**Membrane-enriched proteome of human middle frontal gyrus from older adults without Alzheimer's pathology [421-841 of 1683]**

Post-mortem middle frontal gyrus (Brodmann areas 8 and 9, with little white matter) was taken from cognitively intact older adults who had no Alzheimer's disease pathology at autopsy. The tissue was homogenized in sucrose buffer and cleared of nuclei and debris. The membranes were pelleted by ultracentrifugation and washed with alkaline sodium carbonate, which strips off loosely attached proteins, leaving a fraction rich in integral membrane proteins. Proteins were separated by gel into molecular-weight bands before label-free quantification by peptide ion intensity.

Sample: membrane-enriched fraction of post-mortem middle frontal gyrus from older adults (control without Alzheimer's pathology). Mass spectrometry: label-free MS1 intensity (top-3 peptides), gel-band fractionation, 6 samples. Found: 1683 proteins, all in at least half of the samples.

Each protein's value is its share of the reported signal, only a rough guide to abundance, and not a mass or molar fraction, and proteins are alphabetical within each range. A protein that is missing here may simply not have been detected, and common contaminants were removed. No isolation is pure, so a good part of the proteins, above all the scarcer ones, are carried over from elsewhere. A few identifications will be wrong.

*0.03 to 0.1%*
gene,protein_name
ACTN2,Alpha-actinin-2
ACTN3,Alpha-actinin-3
ACTN4,Alpha-actinin-4
ADD2,Beta-adducin
AGK,"Acylglycerol kinase, mitochondrial"
AK4,"Adenylate kinase 4, mitochondrial"
AKR1B1,Aldo-keto reductase family 1 member B1
ANXA7,Annexin A7
AP1B1,AP-1 complex subunit beta-1
ARF3,ADP-ribosylation factor 3
ARF4,ADP-ribosylation factor 4
ARF5,ADP-ribosylation factor 5
ARPC3,actin-related protein 2/3 complex subunit 3
ATIC,Bifunctional purine biosynthesis protein ATIC
ATP2A3,Sarcoplasmic/endoplasmic reticulum calcium ATPase 3
ATP5ME,"ATP synthase F(0) complex subunit e, mitochondrial"
ATP5MK,"ATP synthase F(0) complex subunit k, mitochondrial"
ATP5PO,"ATP synthase peripheral stalk subunit OSCP, mitochondrial"
ATP6V1D,V-type proton ATPase subunit D
ATP6V1E2,V-type proton ATPase subunit E 2
BSN,Protein bassoon
CACNA2D1,Voltage-dependent calcium channel subunit alpha-2/delta-1
CAMKV,CaM kinase-like vesicle-associated protein
CCT7,T-complex protein 1 subunit eta
CD82,CD82 antigen
CFL1,Cofilin-1
CHCHD3,MICOS complex subunit MIC19
CIRBP,Cold-inducible RNA-binding protein
CKM,Creatine kinase M-type
CLU,Clusterin
CORO2B,Coronin-2B
COX6C,Cytochrome c oxidase subunit 6C
CRAT,carnitine O-acetyltransferase precursor
CTNNB1,Catenin beta-1
DCTN1,Dynactin subunit 1
DDAH1,"N(G),N(G)-dimethylarginine dimethylaminohydrolase 1"
DDX17,Probable ATP-dependent RNA helicase DDX17
DLD,"Dihydrolipoyl dehydrogenase, mitochondrial"
DUSP3,Dual specificity protein phosphatase 3
EPB41L2,Band 4.1-like protein 2
FAM162A,Protein FAM162A
FXYD6,FXYD domain-containing ion transport regulator 6
GATD3,"Glutamine amidotransferase-like class 1 domain-containing protein 3, mitochondrial"
GNA11,Guanine nucleotide-binding protein subunit alpha-11
GNA14,Guanine nucleotide-binding protein subunit alpha-14
GNAQ,Guanine nucleotide-binding protein G(q) subunit alpha
GNAT3,Guanine nucleotide-binding protein G(t) subunit alpha-3
GNAZ,Guanine nucleotide-binding protein G(z) subunit alpha
GPHN,Gephyrin
GPX4,Phospholipid hydroperoxide glutathione peroxidase GPX4
H2AC1,Histone H2A type 1-A
H2AC11,Histone H2A type 1
H2AC20,Histone H2A type 2-C
HACD3,Very-long-chain (3R)-3-hydroxyacyl-CoA dehydratase 3
HAPLN2,Hyaluronan and proteoglycan link protein 2
HNRNPU,Heterogeneous nuclear ribonucleoprotein U
HP,Haptoglobin
HSPA4,Heat shock 70 kDa protein 4
HSPB1,Heat shock protein beta-1
ICAM5,Intercellular adhesion molecule 5
IDH3A,"Isocitrate dehydrogenase [NAD] subunit alpha, mitochondrial"
IVD,"Isovaleryl-CoA dehydrogenase, mitochondrial"
KIF21A,Kinesin-like protein KIF21A
LLGL1,Lethal(2) giant larvae protein homolog 1
LMAN2,Vesicular integral-membrane protein VIP36
MAPRE2,Microtubule-associated protein RP/EB family member 2
MT-CO1,Cytochrome c oxidase subunit 1
MT-ND4,NADH-ubiquinone oxidoreductase chain 4
MT-ND5,NADH-ubiquinone oxidoreductase chain 5
MTCH2,Mitochondrial carrier homolog 2
NAPA,Alpha-soluble NSF attachment protein
NAPB,Beta-soluble NSF attachment protein
NARS1,"Asparagine--tRNA ligase, cytoplasmic"
NCAN,Neurocan core protein
NCDN,Neurochondrin
NCEH1,Neutral cholesterol ester hydrolase 1
NDUFA8,NADH dehydrogenase [ubiquinone] 1 alpha subcomplex subunit 8
NDUFB10,NADH dehydrogenase [ubiquinone] 1 beta subcomplex subunit 10
NDUFV2,"NADH dehydrogenase [ubiquinone] flavoprotein 2, mitochondrial"
NEFH,Neurofilament heavy polypeptide
NPEPPS,Puromycin-sensitive aminopeptidase
OGDH,2-oxoglutarate dehydrogenase complex component E1
OPA1,"Dynamin-like GTPase OPA1, mitochondrial"
PACSIN1,Protein kinase C and casein kinase substrate in neurons protein 1
PADI2,Protein-arginine deiminase type-2
PALM,Paralemmin-1
PARK7,Parkinson disease protein 7
PCYOX1,Prenylcysteine oxidase 1
PFN1,Profilin-1
PHF24,PHD finger protein 24
PICALM,Phosphatidylinositol-binding clathrin assembly protein
PLXNA1,Plexin-A1
PLXNA4,Plexin-A4
PPIA,Peptidyl-prolyl cis-trans isomerase A
PPP3CA,Protein phosphatase 3 catalytic subunit alpha
PPP3CB,Serine/threonine-protein phosphatase 2B catalytic subunit beta isoform
PPRC1,Peroxisome proliferator-activated receptor gamma coactivator-related protein 1
PRDX1,Peroxiredoxin-1
PRDX6,Peroxiredoxin-6
PRKAR2B,cAMP-dependent protein kinase type II-beta regulatory subunit
PSAT1,Phosphoserine aminotransferase
PSD3,PH and SEC7 domain-containing protein 3
PSMB3,Proteasome subunit beta type-3
PSMB6,Proteasome subunit beta type-6
PSMB7,Proteasome subunit beta type-7
PSMC2,26S proteasome regulatory subunit 7
PYGL,"Glycogen phosphorylase, liver form"
PYGM,"Glycogen phosphorylase, muscle form"
RAB14,Ras-related protein Rab-14
RAB18,Ras-related protein Rab-18
RAB5B,Ras-related protein Rab-5B
RALB,Ras-related protein Ral-B
RAP2B,Ras-related protein Rap-2b
RAP2C,Ras-related protein Rap-2c
RPS2,Small ribosomal subunit protein uS5
SCN1A,Sodium channel protein type 1 subunit alpha
SCN2A,Sodium channel protein type 2 subunit alpha
SCN3A,Sodium channel protein type 3 subunit alpha
SEPTIN10,Septin-10
SEPTIN5,Septin-5
SIRT2,NAD-dependent protein deacetylase sirtuin-2
SLC17A6,Vesicular glutamate transporter 2
SLC25A18,Mitochondrial glutamate carrier 2
SLC2A14,"Solute carrier family 2, facilitated glucose transporter member 14"
SLC2A3,"Solute carrier family 2, facilitated glucose transporter member 3"
SLC30A3,Probable proton-coupled zinc antiporter SLC30A3
SLC44A1,Choline transporter-like protein 1
SLC6A17,Sodium-dependent neutral amino acid transporter SLC6A17
SPTBN2,"Spectrin beta chain, non-erythrocytic 2"
SYNPR,Synaptoporin
SYT5,Synaptotagmin-5
TCP1,T-complex protein 1 subunit alpha
TIMM50,Mitochondrial import inner membrane translocase subunit TIM50
TMEM65,Transmembrane protein 65
TOLLIP,Toll-interacting protein
TPPP,Tubulin polymerization-promoting protein
VPS26A,Vacuolar protein sorting-associated protein 26A
VPS35,Vacuolar protein sorting-associated protein 35
VSNL1,Visinin-like protein 1
WDR7,WD repeat-containing protein 7
XPO1,Exportin-1

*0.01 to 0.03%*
gene_name,protein_name
AARS1,"Alanine--tRNA ligase, cytoplasmic"
ABR,Active breakpoint cluster region-related protein
ACAT1,"Acetyl-CoA acetyltransferase, mitochondrial"
ACLY,ATP-citrate synthase
ACOT7,Cytosolic acyl coenzyme A thioester hydrolase
ACTA2,"Actin, aortic smooth muscle"
ACTR1B,Beta-centractin
ACTR2,Actin-related protein 2
ACTR3,Actin-related protein 3
ADAM22,Disintegrin and metalloproteinase domain-containing protein 22
ADD3,Gamma-adducin
AFG3L2,Mitochondrial inner membrane m-AAA protease component AFG3L2
AHCY,Adenosylhomocysteinase
AHSA1,Activator of 90 kDa heat shock protein ATPase homolog 1
AK5,Adenylate kinase isoenzyme 5
ALAD,Delta-aminolevulinic acid dehydratase
ALCAM,CD166 antigen isoform 3 precursor
ALDH1A1,Aldehyde dehydrogenase 1A1
ALDH1B1,"Aldehyde dehydrogenase X, mitochondrial"
ALDH1L1,Cytosolic 10-formyltetrahydrofolate dehydrogenase
ALDH3A2,Aldehyde dehydrogenase family 3 member A2
ALDH9A1,4-trimethylaminobutyraldehyde dehydrogenase
AMPH,Amphiphysin
ANK1,Ankyrin-1
ANXA5,Annexin A5
APOA1,Apolipoprotein A-I
APOE,Apolipoprotein E
APOO,MICOS complex subunit MIC26
AQP1,Aquaporin-1
ARHGAP1,Rho GTPase-activating protein 1
ARL8B,ADP-ribosylation factor-like protein 8B
ATAD3A,ATPase family AAA domain-containing protein 3A
ATAD3B,ATPase family AAA domain-containing protein 3B
ATP8A2,Phospholipid-transporting ATPase IB
BCAP31,B-cell receptor-associated protein 31
BIN1,Myc box-dependent-interacting protein 1
C4B,Complement C4-B
CACNA2D2,Voltage-dependent calcium channel subunit alpha-2/delta-2
CADM1,Cell adhesion molecule 1
CADM4,Cell adhesion molecule 4
CADPS,Calcium-dependent secretion activator 1
CADPS2,Calcium-dependent secretion activator 2
CALM1,calmodulin isoform 1
CAMK1,Calcium/calmodulin-dependent protein kinase type 1
CAT,Catalase
CBR1,Carbonyl reductase [NADPH] 1
CCT3,T-complex protein 1 subunit gamma
CDC42,Cell division control protein 42 homolog
CFL2,Cofilin-2
CKMT2,"Creatine kinase S-type, mitochondrial"
CNDP2,Cytosolic non-specific dipeptidase
CNTN2,Contactin-2
COX7A2,"Cytochrome c oxidase subunit 7A2, mitochondrial"
COX7A2L,"Cytochrome c oxidase subunit 7A2-like, mitochondrial"
CRYM,Ketimine reductase mu-crystallin
CS,"Citrate synthase, mitochondrial"
CYB5R1,NADH-cytochrome b5 reductase 1
CYFIP1,Cytoplasmic FMR1-interacting protein 1
DARS1,"Aspartate--tRNA ligase, cytoplasmic"
DCLK1,Serine/threonine-protein kinase DCLK1
DCTN2,Dynactin subunit 2
DGLUCY,"D-glutamate cyclase, mitochondrial"
DHRS7,Dehydrogenase/reductase SDR family member 7
DLG4,Disks large homolog 4
DNAJB2,DnaJ homolog subfamily B member 2
DNM1L,Dynamin-1-like protein
DSTN,Destrin
EEF1G,Elongation factor 1-gamma
EHD1,EH domain-containing protein 1
EHD3,EH domain-containing protein 3
EIF3A,Eukaryotic translation initiation factor 3 subunit A
EIF4A1,Eukaryotic initiation factor 4A-I
EIF4A2,Eukaryotic initiation factor 4A-II
EMC1,ER membrane protein complex subunit 1
EPS15L1,Epidermal growth factor receptor substrate 15-like 1
ERLIN1,Erlin-1
ERLIN2,Erlin-2
ESYT1,Extended synaptotagmin-1
EZR,Ezrin
FLNA,Filamin-A
FMNL2,Formin-like protein 2
FMNL3,Formin-like protein 3
FSCN1,Fascin
GNAL,Guanine nucleotide-binding protein G(olf) subunit alpha
GNG7,Guanine nucleotide-binding protein G(I)/G(S)/G(O) subunit gamma-7
GNPDA1,Glucosamine-6-phosphate deaminase 1
GRIA2,Glutamate receptor 2
GRM3,Metabotropic glutamate receptor 3
GSTM2,Glutathione S-transferase Mu 2
GSTM3,Glutathione S-transferase Mu 3
H2AZ2,Histone H2A.V
H4C1,Histone H4
HADHA,"Trifunctional enzyme subunit alpha, mitochondrial"
HADHB,"Trifunctional enzyme subunit beta, mitochondrial"
HAPLN1,Hyaluronan and proteoglycan link protein 1
HMGCS1,"Hydroxymethylglutaryl-CoA synthase, cytoplasmic"
HMOX2,Heme oxygenase 2
HNRNPA1,Heterogeneous nuclear ribonucleoprotein A1
HNRNPA1L2,Heterogeneous nuclear ribonucleoprotein A1-like 2
HNRNPA3,Heterogeneous nuclear ribonucleoprotein A3
HPR,Haptoglobin-related protein
HPRT1,Hypoxanthine-guanine phosphoribosyltransferase
HRAS,GTPase HRas
HSD17B12,Very-long-chain 3-oxoacyl-CoA reductase
HSPA12B,Heat shock 70 kDa protein 12B
HSPA1A,Heat shock 70 kDa protein 1A
HYOU1,Hypoxia up-regulated protein 1
IDH3G,"Isocitrate dehydrogenase [NAD] subunit gamma, mitochondrial"
IGFN1,Immunoglobulin-like and fibronectin type III domain-containing protein 1
IPO5,Importin-5
IQSEC1,IQ motif and SEC7 domain-containing protein 1
KPNB1,Importin subunit beta-1
KRAS,GTPase KRas
LAMP1,Lysosome-associated membrane glycoprotein 1
LAMP2,Lysosome-associated membrane glycoprotein 2
LANCL1,Glutathione S-transferase LANCL1
LAP3,Cytosol aminopeptidase
LONP1,"Lon protease homolog, mitochondrial"
MAG,Myelin-associated glycoprotein
MAP2K2,Dual specificity mitogen-activated protein kinase kinase 2
MAP2K4,Dual specificity mitogen-activated protein kinase kinase 4
MAPRE3,Microtubule-associated protein RP/EB family member 3
MARS1,"Methionine--tRNA ligase, cytoplasmic"
MATR3,Matrin-3
ME1,NADP-dependent malic enzyme
MIF,Macrophage migration inhibitory factor
MLC1,Membrane protein MLC1
MOGS,Mannosyl-oligosaccharide glucosidase
MPC2,Mitochondrial pyruvate carrier 2
MROH1,Maestro heat-like repeat-containing protein family member 1
MTARC2,Mitochondrial amidoxime reducing component 2
MTCL3,Microtubule cross-linking factor 3
MVP,Major vault protein
MYADM,Myeloid-associated differentiation marker
MYL6,Myosin light polypeptide 6
NAXE,NAD(P)H-hydrate epimerase
NCKAP1,Nck-associated protein 1
NDUFA12,NADH dehydrogenase [ubiquinone] 1 alpha subcomplex subunit 12
NDUFAB1,"Acyl carrier protein, mitochondrial"
NDUFB11,"NADH dehydrogenase [ubiquinone] 1 beta subcomplex subunit 11, mitochondrial"
NDUFB3,NADH dehydrogenase [ubiquinone] 1 beta subcomplex subunit 3
NDUFB4,NADH dehydrogenase [ubiquinone] 1 beta subcomplex subunit 4
NDUFB5,"NADH dehydrogenase [ubiquinone] 1 beta subcomplex subunit 5, mitochondrial"
NDUFB7,NADH dehydrogenase [ubiquinone] 1 beta subcomplex subunit 7
NDUFB8,"NADH dehydrogenase [ubiquinone] 1 beta subcomplex subunit 8, mitochondrial"
NDUFB9,NADH dehydrogenase [ubiquinone] 1 beta subcomplex subunit 9
NDUFC2,NADH dehydrogenase [ubiquinone] 1 subunit C2
NDUFS3,"NADH dehydrogenase [ubiquinone] iron-sulfur protein 3, mitochondrial"
NDUFS8,"NADH dehydrogenase [ubiquinone] iron-sulfur protein 8, mitochondrial"
NHERF1,Na(+)/H(+) exchange regulatory cofactor NHE-RF1
NME1,Nucleoside diphosphate kinase A
NME2,Nucleoside diphosphate kinase B
NPC1,NPC intracellular cholesterol transporter 1
NPTX1,Neuronal pentraxin-1
NRAS,GTPase NRas
NRXN1,Neurexin-1
NRXN3,neurexin-3-beta isoform 1 precursor
OAT,"Ornithine aminotransferase, mitochondrial"
OCIAD1,OCIA domain-containing protein 1 isoform 4
OGDHL,"2-oxoglutarate dehydrogenase-like, mitochondrial"
OLA1,Obg-like ATPase 1
OSBPL8,Oxysterol-binding protein-related protein 8
OTUB1,Ubiquitin thioesterase OTUB1
PABPC1L,Polyadenylate-binding protein 1-like
PAFAH1B1,Platelet-activating factor acetylhydrolase IB subunit beta
PBXIP1,Pre-B-cell leukemia transcription factor-interacting protein 1
PCBP2,Poly(rC)-binding protein 2
PDHB,"Pyruvate dehydrogenase E1 component subunit beta, mitochondrial"
PDXK,Pyridoxal kinase
PGAM1,Phosphoglycerate mutase 1
PGAM2,Phosphoglycerate mutase 2
PGAM4,Probable phosphoglycerate mutase 4
PGD,"6-phosphogluconate dehydrogenase, decarboxylating"
PGRMC1,Membrane-associated progesterone receptor component 1
PI4KA,Phosphatidylinositol 4-kinase alpha
PLLP,Plasmolipin
PLXNA2,Plexin-A2
PLXNA3,Plexin-A3
PON2,Serum paraoxonase/arylesterase 2
PPA2,"Inorganic pyrophosphatase 2, mitochondrial"
PPIC,Peptidyl-prolyl cis-trans isomerase C
PPP2R1A,Serine/threonine-protein phosphatase 2A 65 kDa regulatory subunit A alpha isoform
PRAF2,PRA1 family protein 2
PRDX3,"thioredoxin-dependent peroxide reductase, mitochondrial isoform b"
PRDX5,"Peroxiredoxin-5, mitochondrial"
PRKACA,cAMP-dependent protein kinase catalytic subunit alpha
PRKACB,cAMP-dependent protein kinase catalytic subunit beta
PRKCG,Protein kinase C gamma type
PSAP,Prosaposin
PSMB8,Proteasome subunit beta type-8
PSMC1,26S proteasome regulatory subunit 4
PTPRS,Receptor-type tyrosine-protein phosphatase S
PTPRZ1,Receptor-type tyrosine-protein phosphatase zeta
PURA,Transcriptional activator protein Pur-alpha
PZP,Pregnancy zone protein
QDPR,Dihydropteridine reductase
RAB21,Ras-related protein Rab-21
RAB22A,Ras-related protein Rab-22A
RAB2B,Ras-related protein Rab-2B
RAB35,Ras-related protein Rab-35
RAB3GAP2,Rab3 GTPase-activating protein non-catalytic subunit
RAB6A,Ras-related protein Rab-6A
RAB6B,Ras-related protein Rab-6B
RAB8B,Ras-related protein Rab-8B
RAC2,Ras-related C3 botulinum toxin substrate 2
RAC3,Ras-related C3 botulinum toxin substrate 3
RAP1GAP,Rap1 GTPase-activating protein 1
RDX,Radixin
REEP5,Receptor expression-enhancing protein 5
RGS6,Regulator of G-protein signaling 6
RGS7,Regulator of G-protein signaling 7
RHOA,Transforming protein RhoA
RHOC,Rho-related GTP-binding protein RhoC
RPH3A,Rabphilin-3A
RPL13,Large ribosomal subunit protein eL13
RPL14,Large ribosomal subunit protein eL14
RPL18,Large ribosomal subunit protein eL18
RPL18A,Large ribosomal subunit protein eL20
RPL7,Large ribosomal subunit protein uL30
RPN1,Dolichyl-diphosphooligosaccharide--protein glycosyltransferase subunit 1
RPN2,Dolichyl-diphosphooligosaccharide--protein glycosyltransferase subunit 2
RPS16,Small ribosomal subunit protein uS9
RPS25,Small ribosomal subunit protein eS25
RPS4X,"Small ribosomal subunit protein eS4, X isoform"
RPS7,Small ribosomal subunit protein eS7
RPS9,Small ribosomal subunit protein uS4
RPSA,40S ribosomal protein SA
RUFY3,Protein RUFY3
SAMM50,Sorting and assembly machinery component 50 homolog
SCAMP1,Secretory carrier-associated membrane protein 1
SCAMP3,Secretory carrier-associated membrane protein 3
SCN4A,Sodium channel protein type 4 subunit alpha
SCN8A,Sodium channel protein type 8 subunit alpha
SCRN1,Secernin-1
SEC22B,Vesicle-trafficking protein SEC22b
SEPTIN4,Septin-4
SEPTIN9,Septin-9
SET,Protein SET
SH3GL1,Endophilin-A2
SH3GLB2,Endophilin-B2
SLC12A4,Solute carrier family 12 member 4
SLC12A6,Solute carrier family 12 member 6
SLC1A6,Excitatory amino acid transporter 4
SLC32A1,Vesicular inhibitory amino acid transporter
SLC44A2,Choline transporter-like protein 2
SLC4A1,Band 3 anion transport protein
SLC4A4,Electrogenic sodium bicarbonate cotransporter 1
SLC8A2,Sodium/calcium exchanger 2
SNCA,Alpha-synuclein
SNCB,Beta-synuclein
SOD1,Superoxide dismutase [Cu-Zn]
SOD2,"Superoxide dismutase [Mn], mitochondrial"
SPTB,"Spectrin beta chain, erythrocytic"
SRPRB,Signal recognition particle receptor subunit beta
SRSF1,Serine/arginine-rich splicing factor 1
STK39,STE20/SPS1-related proline-alanine-rich protein kinase
STOM,Stomatin
STX12,Syntaxin-12
STX7,Syntaxin-7
SUCLG1,"Succinate--CoA ligase [ADP/GDP-forming] subunit alpha, mitochondrial"
SYNCRIP,Heterogeneous nuclear ribonucleoprotein Q
SYNJ1,Synaptojanin-1
TALDO1,Transaldolase
TBCB,Tubulin-folding cofactor B
TECR,Very-long-chain enoyl-CoA reductase
TF,Serotransferrin
THY1,Thy-1 membrane glycoprotein
TMEM256,Transmembrane protein 256
TMX4,Thioredoxin-related transmembrane protein 4
TNC,Tenascin
TPD52L2,Tumor protein D54
TTN,Titin
TTYH1,Protein tweety homolog 1
UQCRB,Cytochrome b-c1 complex subunit 7
VAPA,Vesicle-associated membrane protein-associated protein A
VAPB,Vesicle-associated membrane protein-associated protein B/C
VAT1,Synaptic vesicle membrane protein VAT-1 homolog
WDR37,WD repeat-containing protein 37
XP_003403552.1,peptidyl-prolyl cis-trans isomerase A-like
XRCC5,X-ray repair cross-complementing protein 5